**Mettl9 knockout versus wild-type mouse neural stem cells differentiated from embryonic stem cells**

METTL9 methylates histidine residues at the N1 position in proteins and sits on the cytosolic side of the Golgi apparatus. Mettl9 was knocked out in mouse E14 embryonic stem cells by CRISPR/Cas9, and knockout and parental cells were differentiated towards neural stem cells for five days before whole-cell proteomes were compared.

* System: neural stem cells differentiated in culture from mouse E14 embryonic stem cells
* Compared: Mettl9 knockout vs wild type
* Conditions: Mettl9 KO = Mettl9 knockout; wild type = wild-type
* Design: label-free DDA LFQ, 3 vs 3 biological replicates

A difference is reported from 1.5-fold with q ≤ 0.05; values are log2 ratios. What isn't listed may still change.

Of 3067 proteins compared, 171 were higher and 135 lower in “Mettl9 KO” than in “wild type”.

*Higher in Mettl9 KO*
Dnmt3l (DNA (cytosine-5)-methyltransferase 3-like) [Q9CWR8]: +2.9; Pycard (Apoptosis-associated speck-like protein containing a CARD) [Q9EPB4]: +2.8; Ptgr1 (Prostaglandin reductase 1) [Q91YR9]: +2.2; Uap1l1 (UDP-N-acetylhexosamine pyrophosphorylase-like protein 1) [Q3TW96]: +1.9; Tom1 (Target of Myb1 membrane trafficking protein) [O88746]: +1.8; Sord (Sorbitol dehydrogenase) [Q64442]: +1.7; Mvp (Major vault protein) [Q9EQK5]: +1.7; Gab1 (GRB2-associated-binding protein 1) [Q9QYY0]: +1.6; Hmox1 (Heme oxygenase 1) [P14901]: +1.6; Peg10 (Retrotransposon-derived protein PEG10) [Q7TN75]: +1.6; Impact (Protein IMPACT) [O55091]: +1.5; Palm3 (Paralemmin-3) [A2TJV2]: +1.5; Apoe (Apolipoprotein E) [P08226]: +1.4; Ass1 (Argininosuccinate synthase) [P16460]: +1.4; Rex1bd (Required for excision 1-B domain-containing protein) [Q9CYZ6]: +1.4; Gstm2 (Glutathione S-transferase Mu 2) [P15626]: +1.3; Aldh2 (Aldehyde dehydrogenase, mitochondrial) [P47738]: +1.3; Akr1b7 (Aldo-keto reductase family 1 member B7) [P21300]: +1.2; Hspb1 (Heat shock protein beta-1) [P14602]: +1.2; Fabp3 (Fatty acid-binding protein, heart) [P11404]: +1.2; Gcat (2-amino-3-ketobutyrate coenzyme A ligase, mitochondrial) [O88986]: +1.2; Coprs (Coordinator of PRMT5 and differentiation stimulator) [Q9CQ13]: +1.2; Stxbp2 (Syntaxin-binding protein 2) [Q64324]: +1.2; Abhd14b (Putative protein-lysine deacylase ABHD14B) [Q8VCR7]: +1.1.
Rbpj (Recombining binding protein suppressor of hairless) [P31266]: +1.1; Tuba4a (Tubulin alpha-4A chain) [P68368]: +1.1; Helb (DNA helicase B) [Q6NVF4]: +1.1; Crip1 (Cysteine-rich protein 1) [P63254]: +1.1; Bcat2 (Branched-chain-amino-acid aminotransferase, mitochondrial) [O35855]: +1.1; Gnpda1 (Glucosamine-6-phosphate deaminase 1) [O88958]: +1.1; Castor1/Castor2 (Cytosolic arginine sensor for mTORC1 subunit 1) [Q9CWQ8]: +1.1; Odc1 (Ornithine decarboxylase) [P00860]: +1.1; Ect2 (Protein ECT2) [Q07139]: +1.1; Gldc (Glycine dehydrogenase (decarboxylating), mitochondrial) [Q91W43]: +1.0; Plcg2 (1-phosphatidylinositol 4,5-bisphosphate phosphodiesterase gamma-2) [Q8CIH5]: +1.0; Eif4ebp1 (Eukaryotic translation initiation factor 4E-binding protein 1) [Q60876]: +1.0; Nt5c3a (Cytosolic 5'-nucleotidase 3A) [Q9D020]: +1.0; Acot9 (Acyl-coenzyme A thioesterase 9, mitochondrial) [Q9R0X4]: +1.0; Dhodh (Dihydroorotate dehydrogenase (quinone), mitochondrial) [O35435]: +1.0; Pml (Protein PML) [Q60953]: +1.0; Gclm (Glutamate--cysteine ligase regulatory subunit) [O09172]: +1.0; Tigar (Fructose-2,6-bisphosphatase TIGAR) [Q8BZA9]: +1.0; Glud1 (Glutamate dehydrogenase 1, mitochondrial) [P26443]: +1.0; Tcf25 (Ribosome quality control complex subunit TCF25) [Q8R3L2]: +1.0; Hsd17b11 (Estradiol 17-beta-dehydrogenase 11) [Q9EQ06]: +1.0; Sugt1 (Protein SGT1 homolog) [Q9CX34]: +0.9; Gsr (Glutathione reductase, mitochondrial) [P47791]: +0.9; Arhgef18 (Rho guanine nucleotide exchange factor 18) [Q6P9R4]: +0.9.
Vps26a (Vacuolar protein sorting-associated protein 26A) [P40336]: +0.9; Prmt7 (Protein arginine N-methyltransferase 7) [Q922X9]: +0.9; Trim25 (E3 ubiquitin/ISG15 ligase TRIM25) [Q61510]: +0.9; Vac14 (Protein VAC14 homolog) [Q80WQ2]: +0.9; Timm44 (Mitochondrial import inner membrane translocase subunit TIM44) [O35857]: +0.9; Shmt2 (Serine hydroxymethyltransferase, mitochondrial) [Q9CZN7]: +0.9; Nqo2 (Ribosyldihydronicotinamide dehydrogenase [quinone]) [Q9JI75]: +0.9; Lamp1 (Lysosome-associated membrane glycoprotein 1) [P11438]: +0.9; Fam169a (Soluble lamin-associated protein of 75 kDa) [Q5XG69]: +0.9; Mta3 (Metastasis-associated protein MTA3) [Q924K8]: +0.9; Cstb (Cystatin-B) [Q62426]: +0.9; Rif1 (Telomere-associated protein RIF1) [Q6PR54]: +0.9; Cbr3 (Carbonyl reductase [NADPH] 3) [Q8K354]: +0.9; Map1lc3b (Microtubule-associated protein 1 light chain 3 beta) [Q9CQV6]: +0.9; Tnpo2 (Transportin-2) [Q99LG2]: +0.8; Dhps (Deoxyhypusine synthase) [Q3TXU5]: +0.8; Tpd52 (Tumor protein D52) [Q62393]: +0.8; Pou5f1 (POU domain, class 5, transcription factor 1) [P20263]: +0.8; Get3 (ATPase GET3) [O54984]: +0.8; Upp1 (Uridine phosphorylase 1) [P52624]: +0.8; Csrp2 (Cysteine and glycine-rich protein 2) [P97314]: +0.8; Gcsh (Glycine cleavage system H protein, mitochondrial) [Q91WK5]: +0.8; Alg13 (UDP-N-acetylglucosamine transferase subunit ALG13) [Q9D8C3]: +0.8; Pip4k2c (Phosphatidylinositol 5-phosphate 4-kinase type-2 gamma) [Q91XU3]: +0.8.
Vps29 (Vacuolar protein sorting-associated protein 29) [Q9QZ88]: +0.8; Use1 (Vesicle transport protein USE1) [Q9CQ56]: +0.8; Nudt9 (ADP-ribose pyrophosphatase, mitochondrial) [Q8BVU5]: +0.8; Mov10 (Putative helicase MOV-10) [P23249]: +0.8; Agk (Acylglycerol kinase, mitochondrial) [Q9ESW4]: +0.8; Mthfd2 (Bifunctional methylenetetrahydrofolate dehydrogenase/cyclohydrolase, mitochondrial) [P18155]: +0.8; Chka (Choline kinase alpha) [O54804]: +0.8; Degs1 (Sphingolipid delta(4)-desaturase DES1) [O09005]: +0.8; Myo10 (Unconventional myosin-X) [F8VQB6]: +0.8; Atp6v0d1 (V-type proton ATPase subunit d 1) [P51863]: +0.7; Ctsl (Procathepsin L) [P06797]: +0.7; Hadhb (Trifunctional enzyme subunit beta, mitochondrial) [Q99JY0]: +0.7; Emc8 (ER membrane protein complex subunit 8) [O70378]: +0.7; Atp6v1h (V-type proton ATPase subunit H) [Q8BVE3]: +0.7; Prune1 (Exopolyphosphatase PRUNE1) [Q8BIW1]: +0.7; Anln (Anillin) [Q8K298]: +0.7; Asb6 (Ankyrin repeat and SOCS box protein 6) [Q91ZU1]: +0.7; Smarcad1 (SWI/SNF-related matrix-associated actin-dependent regulator of chromatin subfamily A containing DEAD/H box 1) [Q04692]: +0.7; Atp6v1b2 (V-type proton ATPase subunit B, brain isoform) [P62814]: +0.7; Twf2 (Twinfilin-2) [Q9Z0P5]: +0.7; Cfdp1 (Craniofacial development protein 1) [O88271]: +0.7; Xpo7 (Exportin-7) [Q9EPK7]: +0.7; Esrp1 (Epithelial splicing regulatory protein 1) [Q3US41]: +0.7; Impa2 (Inositol monophosphatase 2) [Q91UZ5]: +0.7.
Slc25a13 (Electrogenic aspartate/glutamate antiporter SLC25A13, mitochondrial) [Q9QXX4]: +0.7; Ccdc25 (Coiled-coil domain-containing protein 25) [Q78PG9]: +0.7; Vps35 (Vacuolar protein sorting-associated protein 35) [Q9EQH3]: +0.7; Jup (Junction plakoglobin) [Q02257]: +0.7; Hells (Lymphocyte-specific helicase) [Q60848]: +0.7; Nt5c2 (Cytosolic purine 5'-nucleotidase) [Q3V1L4]: +0.7; Atp6v1d (V-type proton ATPase subunit D) [P57746]: +0.7; Washc5 (WASH complex subunit 5) [Q8C2E7]: +0.7; Ostf1 (Osteoclast-stimulating factor 1) [Q62422]: +0.7; Lgals1 (Galectin-1) [P16045]: +0.7; Mtf2 (Metal-response element-binding transcription factor 2) [Q02395]: +0.7; Anxa7 (Annexin A7) [Q07076]: +0.7; Pc (Pyruvate carboxylase, mitochondrial) [Q05920]: +0.7; Ldhb (L-lactate dehydrogenase B chain) [P16125]: +0.7; Cog4 (Conserved oligomeric Golgi complex subunit 4) [Q8R1U1]: +0.7; Nacc1 (Nucleus accumbens-associated protein 1) [Q7TSZ8]: +0.7; Trap1 (Heat shock protein 75 kDa, mitochondrial) [Q9CQN1]: +0.7; Trappc11 (Trafficking protein particle complex subunit 11) [B2RXC1]: +0.7; Klhdc4 (Kelch domain-containing protein 4) [Q921I2]: +0.7; Ube2c (Ubiquitin-conjugating enzyme E2 C) [Q9D1C1]: +0.7; Pfkm (ATP-dependent 6-phosphofructokinase, muscle type) [P47857]: +0.7; Clpp (ATP-dependent Clp protease proteolytic subunit, mitochondrial) [O88696]: +0.7; Cc2d1b (Coiled-coil and C2 domain-containing protein 1B) [Q8BRN9]: +0.7; Afg3l2 (Mitochondrial inner membrane m-AAA protease component AFG3L2) [Q8JZQ2]: +0.7.
Trir (Telomerase RNA component interacting RNase) [Q9D735]: +0.6; Helz (Probable helicase with zinc finger domain) [Q6DFV5]: +0.6; Vamp7 (Vesicle-associated membrane protein 7) [P70280]: +0.6; Blvrb (Flavin reductase (NADPH)) [Q923D2]: +0.6; Uck2 (Uridine-cytidine kinase 2) [Q99PM9]: +0.6; Slc25a4 (ADP/ATP translocase 1) [P48962]: +0.6; Rbpms2 (RNA-binding protein with multiple splicing 2) [Q8VC52]: +0.6; Prc1 (Protein regulator of cytokinesis 1) [Q99K43]: +0.6; Mak16 (Protein MAK16 homolog) [Q8BGS0]: +0.6; Eif4a2 (Eukaryotic initiation factor 4A-II) [P10630]: +0.6; Trmt1 (tRNA (guanine(26)-N(2))-dimethyltransferase) [Q3TX08]: +0.6; Ccnb1 (G2/mitotic-specific cyclin-B1) [P24860]: +0.6; Atp6v1g1 (V-type proton ATPase subunit G 1) [Q9CR51]: +0.6; Kif2c (Kinesin-like protein KIF2C) [Q922S8]: +0.6; Aprt (Adenine phosphoribosyltransferase) [P08030]: +0.6; Rbm34 (RNA-binding protein 34) [Q8C5L7]: +0.6; Tbc1d15 (TBC1 domain family member 15) [Q9CXF4]: +0.6; Chmp1a (Charged multivesicular body protein 1a) [Q921W0]: +0.6; Ide (Insulin-degrading enzyme) [Q9JHR7]: +0.6; Cemip2 (Cell surface hyaluronidase) [Q5FWI3]: +0.6.

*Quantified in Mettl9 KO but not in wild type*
Tdh (L-threonine 3-dehydrogenase, mitochondrial) [Q8K3F7]: 3/3 replicates; Bst2 (Bone marrow stromal antigen 2) [Q8R2Q8]: 3/3 replicates; Dppa5a/Dppa5b (Developmental pluripotency-associated protein 5A) [Q9CQS7]: 3/3 replicates; Renbp (N-acylglucosamine 2-epimerase) [P82343]: 3/3 replicates; Prkag1 (5'-AMP-activated protein kinase subunit gamma-1) [O54950]: 3/3 replicates; Chd2 (Chromodomain-helicase-DNA-binding protein 2) [E9PZM4]: 3/3 replicates; Rangrf (Ran guanine nucleotide release factor) [Q9JIB0]: 3/3 replicates; Dppa4 (Developmental pluripotency-associated protein 4) [Q8CCG4]: 3/3 replicates; Ssbp3/Ssbp2 (Single-stranded DNA-binding protein 3) [Q9D032]: 3/3 replicates; Pdk1 ([Pyruvate dehydrogenase (acetyl-transferring)] kinase isozyme 1, mitochondrial) [Q8BFP9]: 3/3 replicates; Racgap1 (Rac GTPase-activating protein 1) [Q9WVM1]: 3/3 replicates; Polr1f (DNA-directed RNA polymerase I subunit RPA43) [Q78WZ7]: 3/3 replicates; Lire1 (LINE-1 retrotransposable element ORF1 protein) [P11260]: 3/3 replicates; Dnajc21 (DnaJ homolog subfamily C member 21) [E9Q8D0]: 3/3 replicates; Arfgef2 (Brefeldin A-inhibited guanine nucleotide-exchange protein 2) [A2A5R2]: 3/3 replicates; Nsmce2 (E3 SUMO-protein ligase NSE2) [Q91VT1]: 3/3 replicates; Ddhd2 (Triacylglycerol hydrolase DDHD2) [Q80Y98]: 3/3 replicates; Etnk1 (Ethanolamine kinase 1) [Q9D4V0]: 3/3 replicates; Gpa33 (Cell surface A33 antigen) [Q9JKA5]: 3/3 replicates; Resf1 (Retroelement silencing factor 1) [Q5DTW7]: 3/3 replicates; Zfpl1 (Zinc finger protein-like 1) [Q9DB43]: 3/3 replicates; Rlim (E3 ubiquitin-protein ligase RLIM) [Q9WTV7]: 3/3 replicates; Nfx1 (Transcriptional repressor NF-X1) [B1AY10]: 3/3 replicates; Acat1 (Acetyl-CoA acetyltransferase, mitochondrial) [Q8QZT1]: 3/3 replicates; Ecd (Protein ecdysoneless homolog) [Q9CS74]: 3/3 replicates; Coq9 (Ubiquinone biosynthesis protein COQ9, mitochondrial) [Q8K1Z0]: 3/3 replicates; Pde12 (2',5'-phosphodiesterase 12) [Q3TIU4]: 3/3 replicates.
Odf2 (Outer dense fiber protein 2) [A3KGV1]: 3/3 replicates; Slc44a2 (Choline transporter-like protein 2) [Q8BY89]: 3/3 replicates; Cthrc1 (Collagen triple helix repeat-containing protein 1) [Q9D1D6]: 3/3 replicates; Oxr1 (Oxidation resistance protein 1) [Q4KMM3]: 3/3 replicates.

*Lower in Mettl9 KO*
Msi1 (RNA-binding protein Musashi homolog 1) [Q61474]: -2.2; Ddah1 (N(G),N(G)-dimethylarginine dimethylaminohydrolase 1) [Q9CWS0]: -1.8; Tubb4a (Tubulin beta-4A chain) [Q9D6F9]: -1.7; Gpc4 (Glypican-4) [P51655]: -1.6; Cxadr (Coxsackievirus and adenovirus receptor homolog) [P97792]: -1.6; Lrp2 (Low-density lipoprotein receptor-related protein 2) [A2ARV4]: -1.5; Vim (Vimentin) [P20152]: -1.5; H1-0 (Histone H1.0) [P10922]: -1.5; Dbn1 (Drebrin) [Q9QXS6]: -1.5; Krt19 (Keratin, type I cytoskeletal 19) [P19001]: -1.5; Flnc (Filamin-C) [Q8VHX6]: -1.5; Sall2 (Sal-like protein 2) [Q9QX96]: -1.4; Serpinh1 (Serpin H1) [P19324]: -1.4; Gap43 (Neuromodulin) [P06837]: -1.4; Eras (GTPase ERas) [Q7TN89]: -1.4; Anxa3 (Annexin A3) [O35639]: -1.4; Slc2a3 (Solute carrier family 2, facilitated glucose transporter member 3) [P32037]: -1.4; S100a6 (Protein S100-A6) [P14069]: -1.3; Ptbp2 (Polypyrimidine tract-binding protein 2) [Q91Z31]: -1.3; Epb41 (Protein 4.1) [P48193]: -1.3; Prkra (Interferon-inducible double-stranded RNA-dependent protein kinase activator A) [Q9WTX2]: -1.3; Anxa1 (Annexin A1) [P10107]: -1.3; Dpysl3 (Dihydropyrimidinase-related protein 3) [Q62188]: -1.3; Pls3 (Plastin-3) [Q99K51]: -1.2; Fabp5 (Fatty acid-binding protein 5) [Q05816]: -1.2; Hmgcr (3-hydroxy-3-methylglutaryl-coenzyme A reductase) [Q01237]: -1.2; Golm1 (Golgi membrane protein 1) [Q91XA2]: -1.2; Rbp1 (Retinol-binding protein 1) [Q00915]: -1.1; Cnn1 (Calponin-1) [Q08091]: -1.1; Pxdn (Peroxidasin homolog) [Q3UQ28]: -1.1.
Basp1 (Brain acid soluble protein 1) [Q91XV3]: -1.1; Gsn (Gelsolin) [P13020]: -1.1; Cpne1 (Copine-1) [Q8C166]: -1.0; Hm13 (Signal peptide peptidase) [Q9D8V0]: -1.0; Gnas (Guanine nucleotide-binding protein G(s) subunit alpha isoforms XLas) [Q6R0H7]: -1.0; Bin1 (Myc box-dependent-interacting protein 1) [O08539]: -1.0; Slc2a1 (Solute carrier family 2, facilitated glucose transporter member 1) [P17809]: -1.0; Nes (Nestin) [Q6P5H2]: -1.0; Pea15 (Astrocytic phosphoprotein PEA-15) [Q62048]: -1.0; Iqcb1 (IQ calmodulin-binding motif-containing protein 1) [Q8BP00]: -1.0; Krt8 (Keratin, type II cytoskeletal 8) [P11679]: -0.9; Phf6 (PHD finger protein 6) [Q9D4J7]: -0.9; Vwa5a (von Willebrand factor A domain-containing protein 5A) [Q99KC8]: -0.9; Podxl (Podocalyxin) [Q9R0M4]: -0.9; Rbm4/Rbm4b (RNA-binding protein 4) [Q8C7Q4]: -0.9; Limd2 (LIM domain-containing protein 2) [Q8BGB5]: -0.9; Sms (Spermine synthase) [P97355]: -0.9; Amotl2 (Angiomotin-like protein 2) [Q8K371]: -0.9; Adgrl2 (Adhesion G protein-coupled receptor L2) [Q8JZZ7]: -0.9; Glmn (Glomulin) [Q8BZM1]: -0.9; Krt18 (Keratin, type I cytoskeletal 18) [P05784]: -0.9; Ecpas (Proteasome adapter and scaffold protein ECM29) [Q6PDI5]: -0.9; Ktn1 (Kinectin) [Q61595]: -0.9; Mogs (Mannosyl-oligosaccharide glucosidase) [Q80UM7]: -0.9; Igf2bp2 (Insulin-like growth factor 2 mRNA-binding protein 2) [Q5SF07]: -0.9; Hspg2 (Basement membrane-specific heparan sulfate proteoglycan core protein) [Q05793]: -0.9; Npc1 (NPC intracellular cholesterol transporter 1) [O35604]: -0.8; Ca4 (Carbonic anhydrase 4) [Q64444]: -0.8; Septin6 (Septin-6) [Q9R1T4]: -0.8; Marcksl1 (MARCKS-related protein) [P28667]: -0.8.
Hmgb3 (High mobility group protein B3) [O54879]: -0.8; Prtg (Protogenin) [Q2EY15]: -0.8; Pak1 (Serine/threonine-protein kinase PAK 1) [O88643]: -0.8; Wdhd1 (WD repeat and HMG-box DNA-binding protein 1) [P59328]: -0.8; P4ha1 (Prolyl 4-hydroxylase subunit alpha-1) [Q60715]: -0.8; Dnajc3 (DnaJ homolog subfamily C member 3) [Q91YW3]: -0.8; Msi2 (RNA-binding protein Musashi homolog 2) [Q920Q6]: -0.8; Fermt2 (Fermitin family homolog 2) [Q8CIB5]: -0.8; Cadm1 (Cell adhesion molecule 1) [Q8R5M8]: -0.8; Rap2b (Ras-related protein Rap-2b) [P61226]: -0.8; Ptpn13 (Tyrosine-protein phosphatase non-receptor type 13) [Q64512]: -0.8; Gprc5c (G-protein coupled receptor family C group 5 member C) [Q8K3J9]: -0.8; Scrn2 (Secernin-2) [Q8VCA8]: -0.8; Emb (Embigin) [P21995]: -0.8; Sox2 (Transcription factor SOX-2) [P48432]: -0.8; Paip2 (Polyadenylate-binding protein-interacting protein 2) [Q9D6V8]: -0.7; Ubqln2 (Ubiquilin-2) [Q9QZM0]: -0.7; Agpat4 (1-acyl-sn-glycerol-3-phosphate acyltransferase delta) [Q8K4X7]: -0.7; Mcam (Cell surface glycoprotein MUC18) [Q8R2Y2]: -0.7; Ldb1 (LIM domain-binding protein 1) [P70662]: -0.7; Hmgcs1 (Hydroxymethylglutaryl-CoA synthase, cytoplasmic) [Q8JZK9]: -0.7; Abracl (Costars family protein ABRACL) [Q4KML4]: -0.7; Txndc5 (Thioredoxin domain-containing protein 5) [Q91W90]: -0.7; Nsmce3 (Non-structural maintenance of chromosomes element 3 homolog) [Q9CPR8]: -0.7; Acat2 (Acetyl-CoA acetyltransferase, cytosolic) [Q8CAY6]: -0.7; Map1a (Microtubule-associated protein 1A) [Q9QYR6]: -0.7; Nt5c (5'(3')-deoxyribonucleotidase, cytosolic type) [Q9JM14]: -0.7; Rcn1 (Reticulocalbin-1) [Q05186]: -0.7; Phpt1 (14 kDa phosphohistidine phosphatase) [Q9DAK9]: -0.7; Mycbp (c-Myc-binding protein) [Q9EQS3]: -0.7.
Fhl3 (Four and a half LIM domains protein 3) [Q9R059]: -0.7; Ift22 (Intraflagellar transport protein 22 homolog) [Q9DAI2]: -0.7; Ube2j1 (Ubiquitin-conjugating enzyme E2 J1) [Q9JJZ4]: -0.7; Znf326 (DBIRD complex subunit ZNF326) [O88291]: -0.7; Nmral1 (NmrA-like family domain-containing protein 1) [Q8K2T1]: -0.7; Hip1 (Huntingtin-interacting protein 1) [Q8VD75]: -0.7; Hpcal1 (Hippocalcin-like protein 1) [P62748]: -0.7; Myh10 (Myosin-10) [Q61879]: -0.7; Lrp1 (Prolow-density lipoprotein receptor-related protein 1) [Q91ZX7]: -0.7; Tp53bp1 (TP53-binding protein 1) [P70399]: -0.6; Prep (Prolyl endopeptidase) [Q9QUR6]: -0.6; Mest (Mesoderm-specific transcript protein) [Q07646]: -0.6; Csrp1 (Cysteine and glycine-rich protein 1) [P97315]: -0.6; Myh9 (Myosin-9) [Q8VDD5]: -0.6; Ogfr (Opioid growth factor receptor) [Q99PG2]: -0.6; Pnpo (Pyridoxine-5'-phosphate oxidase) [Q91XF0]: -0.6; Fxyd6 (FXYD domain-containing ion transport regulator 6) [Q9D164]: -0.6; Tkfc (Triokinase/FMN cyclase) [Q8VC30]: -0.6; Gsk3b (Glycogen synthase kinase-3 beta) [Q9WV60]: -0.6; Nsdhl (Sterol-4-alpha-carboxylate 3-dehydrogenase, decarboxylating) [Q9R1J0]: -0.6; Flnb (Filamin-B) [Q80X90]: -0.6; Ptk7 (Inactive tyrosine-protein kinase 7) [Q8BKG3]: -0.6; Crabp2 (Cellular retinoic acid-binding protein 2) [P22935]: -0.6; Ptpn14 (Tyrosine-protein phosphatase non-receptor type 14) [Q62130]: -0.6; Yy1 (Transcriptional repressor protein YY1) [Q00899]: -0.6; Pdia3 (Protein disulfide-isomerase A3) [P27773]: -0.6; Hsd17b7 (3-keto-steroid reductase/17-beta-hydroxysteroid dehydrogenase 7) [O88736]: -0.6; Tfe3 (Transcription factor E3) [Q64092]: -0.6; Myl12b (Myosin regulatory light chain 12B) [Q3THE2]: -0.6; Prdx6 (Peroxiredoxin-6) [O08709]: -0.6.
Tagln (Transgelin) [P37804]: -0.6; Ddx39b (Spliceosome RNA helicase Ddx39b) [Q9Z1N5]: -0.6; Mesd (LRP chaperone MESD) [Q9ERE7]: -0.6; Ttn (Titin) [A2ASS6]: -0.6; Naxe (NAD(P)H-hydrate epimerase) [Q8K4Z3]: -0.6; Rnpep (Aminopeptidase B) [Q8VCT3]: -0.6; Sh3bgrl (Adapter Sh3bgrl) [Q9JJU8]: -0.6; Notch2 (Neurogenic locus notch homolog protein 2) [O35516]: -0.6; Lmna (Prelamin-A/C) [P48678]: -0.6; Lin28a (Protein lin-28 homolog A) [Q8K3Y3]: -0.6; Ahsa2 (Activator of 90 kDa heat shock protein ATPase homolog 2) [Q8N9S3]: -0.6; Asph (Aspartyl/asparaginyl beta-hydroxylase) [Q8BSY0]: -0.6; Fads2 (Acyl-CoA 6-desaturase) [Q9Z0R9]: -0.6; Dpysl5 (Dihydropyrimidinase-related protein 5) [Q9EQF6]: -0.6; Marcks (Myristoylated alanine-rich C-kinase substrate) [P26645]: -0.6.

Pluripotency-associated proteins such as DNMT3L, DPPA4, DPPA5A and ERAS move in opposite directions, while neural proteins including Musashi-1, GAP43, drebrin, vimentin and PTBP2 are lower in the knockout, in line with delayed neural commitment. The knockout is a single clone compared with the parental line, so some differences may reflect clonal variation rather than loss of METTL9 alone.